eif3b – Eukaryotic translation initiation factor 3 subunit B, Danio rerio [X1WET9]

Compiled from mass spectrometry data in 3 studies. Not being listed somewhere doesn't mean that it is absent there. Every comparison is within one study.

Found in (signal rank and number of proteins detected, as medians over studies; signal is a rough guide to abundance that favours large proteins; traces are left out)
embryo	rank 590 of 7700 (1 study)
liver	rank 590 of 5200 (1 study)
larva	rank 840 of 6000 (1 study)